# Oryza sativa Os08g0102100 (Nicalin)

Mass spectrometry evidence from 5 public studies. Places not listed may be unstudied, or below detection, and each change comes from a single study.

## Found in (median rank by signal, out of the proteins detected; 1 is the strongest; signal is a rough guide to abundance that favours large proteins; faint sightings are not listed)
- leaf [no. 1200 of 7500 (3 studies, 820 to 2500)]
- seed [no. 1300 of 6000 (1 study)]
- shoot [no. 1400 of 4300 (1 study)]
- shoot (Oryza sativa with Rhizoctonia solani) [no. 1400 of 4300 (1 study)]
- seedling [no. 1600 of 4200 (1 study)]

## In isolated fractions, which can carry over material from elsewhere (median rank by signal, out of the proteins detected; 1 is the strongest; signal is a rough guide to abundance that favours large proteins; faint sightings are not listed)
- shoot, extracellular vesicles (Oryza sativa with Rhizoctonia solani) [no. 800 of 3300 (1 study)]
- shoot, extracellular vesicles [no. 920 of 3900 (1 study)]

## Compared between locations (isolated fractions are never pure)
- Oryza sativa | seed vs leaf | 1.6-fold lower (n=3)